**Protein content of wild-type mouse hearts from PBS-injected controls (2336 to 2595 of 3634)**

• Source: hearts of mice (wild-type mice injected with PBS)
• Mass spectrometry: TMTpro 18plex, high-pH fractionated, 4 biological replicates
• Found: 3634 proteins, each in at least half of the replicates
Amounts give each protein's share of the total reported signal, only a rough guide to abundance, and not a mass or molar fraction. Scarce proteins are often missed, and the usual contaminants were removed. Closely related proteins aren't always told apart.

| gene | protein name | amount (ppm) |
| --- | --- | --- |
| Gstz1 | Maleylacetoacetate isomerase | 26 |
| Sh3gl1 | Endophilin-A2 | 26 |
| Gmpr | GMP reductase 1 | 26 |
| Arhgef2 | Rho guanine nucleotide exchange factor 2 | 26 |
| Ergic1 | Endoplasmic reticulum-Golgi intermediate compartment protein 1 | 26 |
| Cdc5l | Cell division cycle 5-like protein | 26 |
| Mrps2 | Small ribosomal subunit protein uS2m | 26 |
| Arhgef6 | Rho guanine nucleotide exchange factor 6 | 26 |
| Dnajb2 | DnaJ homolog subfamily B member 2 | 26 |
| Sntb1 | Beta-1-syntrophin | 26 |
| Akap8 | A-kinase anchor protein 8 | 26 |
| Kcnj11 | ATP-sensitive inward rectifier potassium channel 11 | 26 |
| Chmp3 | Charged multivesicular body protein 3 | 26 |
| Btnl9 | Butyrophilin-like protein 9 | 26 |
| Snx9 | Sorting nexin-9 | 26 |
| Atp6v0a1 | V-type proton ATPase 116 kDa subunit a 1 | 26 |
| Grsf1 | G-rich sequence factor 1 | 25 |
| Hpcal1 | Hippocalcin-like protein 1 | 25 |
| Maoa | Amine oxidase [flavin-containing] A | 25 |
| Lyrm7 | Complex III assembly factor LYRM7 | 25 |
| Nit1 | Deaminated glutathione amidase | 25 |
| Pip4k2c | Phosphatidylinositol 5-phosphate 4-kinase type-2 gamma | 25 |
| Igfbp7 | Insulin-like growth factor-binding protein 7 | 25 |
| Rnf14 | E3 ubiquitin-protein ligase RNF14 | 25 |
| Mrpl47 | Large ribosomal subunit protein uL29m | 25 |
| Vbp1 | Prefoldin subunit 3 | 25 |
| Casp8ap2 | CASP8-associated protein 2 | 25 |
| Nemf | Ribosome quality control complex subunit NEMF | 25 |
| Snrpg | Small nuclear ribonucleoprotein G | 25 |
| Thnsl1 | Threonine synthase-like 1 | 25 |
| Arf4 | ADP-ribosylation factor 4 | 25 |
| Nhlrc2 | NHL repeat-containing protein 2 | 25 |
| Slc20a2 | Sodium-dependent phosphate transporter 2 | 25 |
| Ptgds | Prostaglandin-H2 D-isomerase | 25 |
| Stx18 | Syntaxin-18 | 25 |
| Stxbp1 | Syntaxin-binding protein 1 | 25 |
| Arl6ip5 | PRA1 family protein 3 | 25 |
| Arhgdib | Rho GDP-dissociation inhibitor 2 | 25 |
| Exoc2 | Exocyst complex component 2 | 25 |
| Trnt1 | CCA tRNA nucleotidyltransferase 1, mitochondrial | 25 |
| Trappc5 | Trafficking protein particle complex subunit 5 | 25 |
| Abhd12 | Lysophosphatidylserine lipase ABHD12 | 25 |
| Lpin1 | Phosphatidate phosphatase LPIN1 | 25 |
| Rps27 | Small ribosomal subunit protein eS27 | 25 |
| Lancl1 | Glutathione S-transferase LANCL1 | 25 |
| Arhgef12 | Rho guanine nucleotide exchange factor 12 | 25 |
| Chchd7 | Coiled-coil-helix-coiled-coil-helix domain-containing protein 7 | 25 |
| Uchl1 | Ubiquitin carboxyl-terminal hydrolase isozyme L1 | 25 |
| Ppp6r3 | Serine/threonine-protein phosphatase 6 regulatory subunit 3 | 25 |
| Cox20 | Cytochrome c oxidase assembly protein COX20, mitochondrial | 25 |
| Sts | Steryl-sulfatase | 25 |
| Tomm40l | Mitochondrial import receptor subunit TOM40B | 25 |
| Cacna1c | Voltage-dependent L-type calcium channel subunit alpha-1C | 25 |
| Spcs3 | Signal peptidase complex subunit 3 | 25 |
| Cstb | Cystatin-B | 25 |
| Orm1 | Alpha-1-acid glycoprotein 1 | 24 |
| Gnl1 | Guanine nucleotide-binding protein-like 1 | 24 |
| Map1a | Microtubule-associated protein 1A | 24 |
| Clcc1 | Chloride channel CLIC-like protein 1 | 24 |
| Diaph1 | Protein diaphanous homolog 1 | 24 |
| Txnrd1 | Thioredoxin reductase 1, cytoplasmic | 24 |
| Polr2b | DNA-directed RNA polymerase II subunit RPB2 | 24 |
| Dynll2 | Dynein light chain 2, cytoplasmic | 24 |
| Rimoc1 | RAB7A-interacting MON1-CCZ1 complex subunit 1 | 24 |
| Trappc12 | Trafficking protein particle complex subunit 12 | 24 |
| Rbm8a | RNA-binding protein 8A | 24 |
| Gbe1 | 1,4-alpha-glucan-branching enzyme | 24 |
| Cd163 | Scavenger receptor cysteine-rich type 1 protein M130 | 24 |
| Brox | BRO1 domain-containing protein BROX | 24 |
| Ssrp1 | FACT complex subunit SSRP1 | 24 |
| Slc2a4 | Solute carrier family 2, facilitated glucose transporter member 4 | 24 |
| Them4 | Acyl-coenzyme A thioesterase THEM4 | 24 |
| Hacd2 | Very-long-chain (3R)-3-hydroxyacyl-CoA dehydratase 2 | 24 |
| Scamp1 | Secretory carrier-associated membrane protein 1 | 24 |
| Ufc1 | Ubiquitin-fold modifier-conjugating enzyme 1 | 24 |
| Prpf31 | U4/U6 small nuclear ribonucleoprotein Prp31 | 24 |
| Pon2 | Serum paraoxonase/arylesterase 2 | 24 |
| Pdcd6 | Programmed cell death protein 6 | 24 |
| Stim1 | Stromal interaction molecule 1 | 24 |
| Ly6c1 | Lymphocyte antigen 6C1 | 24 |
| Sec11a | Signal peptidase complex catalytic subunit SEC11A | 24 |
| Chchd2 | Coiled-coil-helix-coiled-coil-helix domain-containing protein 2 | 24 |
| Exosc10 | Exosome complex component 10 | 24 |
| Dtd1 | D-aminoacyl-tRNA deacylase 1 | 24 |
| Ca14 | Carbonic anhydrase 14 | 24 |
| Fcgrt | IgG receptor FcRn large subunit p51 | 24 |
| Nadk2 | NAD kinase 2, mitochondrial | 24 |
| Cog4 | Conserved oligomeric Golgi complex subunit 4 | 24 |
| Cd81 | CD81 antigen | 24 |
| Nutf2 | Nuclear transport factor 2 | 24 |
| Nup153 | Nuclear pore complex protein Nup153 | 24 |
| Ptgfrn | Prostaglandin F2 receptor negative regulator | 24 |
| Dnajc10 | DnaJ homolog subfamily C member 10 | 24 |
| Mpp1 | 55 kDa erythrocyte membrane protein | 24 |
| Sec63 | Translocation protein SEC63 homolog | 24 |
| Hspb3 | Heat shock protein beta-3 | 23 |
| Fam98a | Protein FAM98A | 23 |
| Gga1 | ADP-ribosylation factor-binding protein GGA1 | 23 |
| Ptbp3 | Polypyrimidine tract-binding protein 3 | 23 |
| Lmcd1 | LIM and cysteine-rich domains protein 1 | 23 |
| Fkbp7 | Peptidyl-prolyl cis-trans isomerase FKBP7 | 23 |
| Prkab2 | 5'-AMP-activated protein kinase subunit beta-2 | 23 |
| Pcbd2 | Pterin-4-alpha-carbinolamine dehydratase 2 | 23 |
| Timm8a1 | Mitochondrial import inner membrane translocase subunit Tim8 A | 23 |
| Fitm1 | Fat storage-inducing transmembrane protein 1 | 23 |
| Dock1 | Dedicator of cytokinesis protein 1 | 23 |
| Pelo | Protein pelota homolog | 23 |
| Mpst | 3-mercaptopyruvate sulfurtransferase | 23 |
| Crk | Adapter molecule crk | 23 |
| Ralgapb | Ral GTPase-activating protein subunit beta | 23 |
| Atg3 | Ubiquitin-like-conjugating enzyme ATG3 | 23 |
| Fbxo6 | F-box only protein 6 | 23 |
| Hmbs | Porphobilinogen deaminase | 23 |
| Tra2a | Transformer-2 protein homolog alpha | 23 |
| Rasa3 | Ras GTPase-activating protein 3 | 23 |
| Arf5 | ADP-ribosylation factor 5 | 23 |
| Prpf4 | U4/U6 small nuclear ribonucleoprotein Prp4 | 23 |
| Abr | Active breakpoint cluster region-related protein | 23 |
| Mark2 | Serine/threonine-protein kinase MARK2 | 23 |
| Mesd | LRP chaperone MESD | 23 |
| Mrpl54 | Large ribosomal subunit protein mL54 | 23 |
| Sart1 | U4/U6.U5 tri-snRNP-associated protein 1 | 23 |
| Fkbp9 | Peptidyl-prolyl cis-trans isomerase FKBP9 | 23 |
| Vasp | Vasodilator-stimulated phosphoprotein | 23 |
| Rab8b | Ras-related protein Rab-8B | 23 |
| Acy3 | N-acyl-aromatic-L-amino acid amidohydrolase (carboxylate-forming) | 23 |
| Htatsf1 | 17S U2 SnRNP complex component HTATSF1 | 23 |
| Rab5c | Ras-related protein Rab-5C | 23 |
| Itgb1bp2 | Integrin beta-1-binding protein 2 | 23 |
| Ndufaf5 | Arginine-hydroxylase NDUFAF5, mitochondrial | 23 |
| Aamdc | Mth938 domain-containing protein | 23 |
| Edf1 | Endothelial differentiation-related factor 1 | 23 |
| Icam2 | Intercellular adhesion molecule 2 | 22 |
| Kif1c | Kinesin-like protein KIF1C | 22 |
| Rnf114 | E3 ubiquitin-protein ligase RNF114 | 22 |
| Pdxdc1 | Pyridoxal-dependent decarboxylase domain-containing protein 1 | 22 |
| Rtn3 | Reticulon-3 | 22 |
| Comtd1 | Catechol O-methyltransferase domain-containing protein 1 | 22 |
| Pgs1 | CDP-diacylglycerol--glycerol-3-phosphate 3-phosphatidyltransferase, mitochondrial | 22 |
| Sdf2 | Stromal cell-derived factor 2 | 22 |
| Ctsa | Lysosomal protective protein | 22 |
| Carm1 | Histone-arginine methyltransferase CARM1 | 22 |
| Sec61a1 | Protein transport protein Sec61 subunit alpha isoform 1 | 22 |
| Serhl | Serine hydrolase-like protein | 22 |
| Tubb6 | Tubulin beta-6 chain | 22 |
| Vps53 | Vacuolar protein sorting-associated protein 53 homolog | 22 |
| Alyref | THO complex subunit 4 | 22 |
| Parp3 | Protein mono-ADP-ribosyltransferase PARP3 | 22 |
| Rcsd1 | CapZ-interacting protein | 22 |
| Larp1 | La-related protein 1 | 22 |
| Sumo2 | Small ubiquitin-related modifier 2 | 22 |
| Thtpa | Thiamine-triphosphatase | 22 |
| Ctsz | Cathepsin Z | 22 |
| Septin8 | Septin-8 | 22 |
| Krt8 | Keratin, type II cytoskeletal 8 | 22 |
| Ssr3 | Translocon-associated protein subunit gamma | 22 |
| Coa6 | Cytochrome c oxidase assembly factor 6 homolog | 22 |
| Ufm1 | Ubiquitin-fold modifier 1 | 22 |
| Ighg2b | Immunoglobulin heavy constant gamma 2B | 22 |
| Gnb3 | Guanine nucleotide-binding protein G(I)/G(S)/G(T) subunit beta-3 | 22 |
| Cdc16 | Cell division cycle protein 16 homolog | 22 |
| Bst2 | Bone marrow stromal antigen 2 | 22 |
| Aars1 | Alanine--tRNA ligase, cytoplasmic | 22 |
| Rcn1 | Reticulocalbin-1 | 22 |
| Rbm15 | RNA-binding protein 15 | 22 |
| Ccdc124 | Coiled-coil domain-containing protein 124 | 22 |
| Coro1b | Coronin-1B | 22 |
| Nup107 | Nuclear pore complex protein Nup107 | 22 |
| Alox5 | Polyunsaturated fatty acid 5-lipoxygenase | 22 |
| Tmem70 | Transmembrane protein 70, mitochondrial | 22 |
| Tmed3 | Transmembrane emp24 domain-containing protein 3 | 22 |
| Scyl2 | SCY1-like protein 2 | 22 |
| Atp6v1e1 | V-type proton ATPase subunit E 1 | 22 |
| Prkra | Interferon-inducible double-stranded RNA-dependent protein kinase activator A | 21 |
| Ppip5k2 | Inositol hexakisphosphate and diphosphoinositol-pentakisphosphate kinase 2 | 21 |
| Cnn1 | Calponin-1 | 21 |
| Eif1 | Eukaryotic translation initiation factor 1 | 21 |
| Hars1 | Histidine--tRNA ligase, cytoplasmic | 21 |
| Eif1a | Eukaryotic translation initiation factor 1A | 21 |
| Lrrc57 | Leucine-rich repeat-containing protein 57 | 21 |
| Txndc5 | Thioredoxin domain-containing protein 5 | 21 |
| Afg3l1 | Mitochondrial inner membrane m-AAA protease component AFG3L1 | 21 |
| Dynlrb1 | Dynein light chain roadblock-type 1 | 21 |
| Stab1 | Stabilin-1 | 21 |
| Pigs | GPI-anchor transamidase component PIGS | 21 |
| Gng11 | Guanine nucleotide-binding protein G(I)/G(S)/G(O) subunit gamma-11 | 21 |
| Antxr2 | Anthrax toxin receptor 2 | 21 |
| Myl10 | Myosin regulatory light chain 10 | 21 |
| Tmem30a | Cell cycle control protein 50A | 21 |
| Ipo4 | Importin-4 | 21 |
| Mfap1a | Microfibrillar-associated protein 1A | 21 |
| Lims2 | LIM and senescent cell antigen-like-containing domain protein 2 | 21 |
| Pds5a | Sister chromatid cohesion protein PDS5 homolog A | 21 |
| Tmed5 | Transmembrane emp24 domain-containing protein 5 | 21 |
| Copz1 | Coatomer subunit zeta-1 | 21 |
| Pttg1ip | Pituitary tumor-transforming gene 1 protein-interacting protein | 21 |
| Ccar2 | Cell cycle and apoptosis regulator protein 2 | 21 |
| Nup50 | Nuclear pore complex protein Nup50 | 21 |
| Tmco1 | Calcium load-activated calcium channel | 21 |
| Pdlim7 | PDZ and LIM domain protein 7 | 21 |
| Adam10 | Disintegrin and metalloproteinase domain-containing protein 10 | 21 |
| Ndrg1 | Protein NDRG1 | 21 |
| Fah | Fumarylacetoacetase | 21 |
| Nrbp1 | Nuclear receptor-binding protein | 21 |
| Prpsap1 | Phosphoribosyl pyrophosphate synthase-associated protein 1 | 21 |
| Eif2b1 | Translation initiation factor eIF2B subunit alpha | 21 |
| Psmb7 | Proteasome subunit beta type-7 | 21 |
| Card19 | Caspase recruitment domain-containing protein 19 | 21 |
| Map1lc3a | Microtubule-associated protein 1 light chain 3 alpha | 21 |
| Hnrnph2 | Heterogeneous nuclear ribonucleoprotein H2 | 21 |
| Sspn | Sarcospan | 21 |
| Prkaa1 | 5'-AMP-activated protein kinase catalytic subunit alpha-1 | 21 |
| Trappc8 | Trafficking protein particle complex 8 | 21 |
| Col12a1 | Collagen alpha-1(XII) chain | 21 |
| Fyttd1 | UAP56-interacting factor | 21 |
| Hspb2 | Heat shock protein beta-2 | 21 |
| Scamp2 | Secretory carrier-associated membrane protein 2 | 21 |
| Uchl5 | Ubiquitin carboxyl-terminal hydrolase isozyme L5 | 21 |
| Gba1 | Lysosomal acid glucosylceramidase | 20 |
| Snap47 | Synaptosomal-associated protein 47 | 20 |
| Commd2 | COMM domain-containing protein 2 | 20 |
| Ube2d1 | Ubiquitin-conjugating enzyme E2 D1 | 20 |
| Pspc1 | Paraspeckle component 1 | 20 |
| Plcb4 | 1-phosphatidylinositol 4,5-bisphosphate phosphodiesterase | 20 |
| Mrpl20 | Large ribosomal subunit protein bL20m | 20 |
| Srsf5 | Serine/arginine-rich splicing factor 5 | 20 |
| Eif2b3 | Eukaryotic translation initiation factor 2B, subunit 3 | 20 |
| Actr10 | Actin-related protein 10 | 20 |
| Mrpl27 | Large ribosomal subunit protein bL27m | 20 |
| Trim3 | Tripartite motif-containing protein 3 | 20 |
| Mpp7 | MAGUK p55 subfamily member 7 | 20 |
| Mars2 | Methionine--tRNA ligase, mitochondrial | 20 |
| Ncstn | Nicastrin | 20 |
| Tm9sf4 | Transmembrane 9 superfamily member 4 | 20 |
| Rgs6 | Regulator of G-protein signaling 6 | 20 |
| Msrb3 | Methionine-R-sulfoxide reductase B3, mitochondrial | 20 |
| Gar1 | H/ACA ribonucleoprotein complex subunit 1 | 20 |
| Tbcb | Tubulin-folding cofactor B | 20 |
| Lmod3 | Leiomodin-3 | 20 |
| Cdnf | Cerebral dopamine neurotrophic factor | 20 |
| Rab3ip | Rab-3A-interacting protein | 20 |
| Rmnd1 | Required for meiotic nuclear division protein 1 homolog | 20 |
| Cbx5 | Chromobox protein homolog 5 | 20 |
| Dnajb12 | DnaJ homolog subfamily B member 12 | 20 |
| Mrc2 | C-type mannose receptor 2 | 20 |
| Cds2 | Phosphatidate cytidylyltransferase 2 | 20 |
| Hbs1l | HBS1-like protein | 20 |
| Golph3 | Golgi phosphoprotein 3 | 20 |
| Stam | Signal transducing adapter molecule 1 | 20 |
| Thoc2 | THO complex subunit 2 | 20 |
| Ube2z | Ubiquitin-conjugating enzyme E2 Z | 20 |
| Nup160 | Nuclear pore complex protein Nup160 | 19 |
| Psmb4 | Proteasome subunit beta type-4 | 19 |
| Rab3a | Ras-related protein Rab-3A | 19 |
| Timp3 | Metalloproteinase inhibitor 3 | 19 |
| Syk | Tyrosine-protein kinase SYK | 19 |
| Cope | Coatomer subunit epsilon | 19 |
| Abcb1a | ATP-dependent translocase ABCB1 | 19 |
| Pdk3 | [Pyruvate dehydrogenase (acetyl-transferring)] kinase isozyme 3, mitochondrial | 19 |
| Ube2r2 | Ubiquitin-conjugating enzyme E2 R2 | 19 |